## AP-3 complex subunit beta (apb-3), Caenorhabditis elegans [O62348]

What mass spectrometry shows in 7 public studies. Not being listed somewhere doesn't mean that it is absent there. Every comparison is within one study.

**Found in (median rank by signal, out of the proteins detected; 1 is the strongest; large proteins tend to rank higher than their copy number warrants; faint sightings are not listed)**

whole organism: #3000 of 5200 (2 studies, 2900 to 3200)
whole animal: #3300 of 6000 (1 study)
young adult: #3500 of 5200 (2 studies, 3400 to 3600)

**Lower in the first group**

insoluble fraction of lysate from non-synchronized hsp-17 deletion Caenorhabditis elegans heated at 37 °C | added Sip1 vs no added chaperone | 1.8× (n=4)

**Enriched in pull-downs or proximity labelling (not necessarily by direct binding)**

GFP-Trap pull-downs from Caenorhabditis elegans | GCN-1 pull-down vs N2 control | quantified only in GCN-1 IP (n=3)